# Rattus norvegicus Fam110b Protein FAM110B [Q5BJX5]

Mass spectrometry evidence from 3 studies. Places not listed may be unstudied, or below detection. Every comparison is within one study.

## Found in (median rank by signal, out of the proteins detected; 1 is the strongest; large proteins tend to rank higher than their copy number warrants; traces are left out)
- spinal cord [rank 3600 of 7100 (1 study)]
- INS-1E cells [rank 6900 of 10000 (1 study)]

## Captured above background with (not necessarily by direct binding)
- wild-type 14-3-3 pull-down vs K49E mutant 14-3-3 pull-down, both with vehicle — GST-14-3-3 epsilon pull-downs from cortical neuron lysate of embryonic rats — quantified only in WT vehicle (n=3)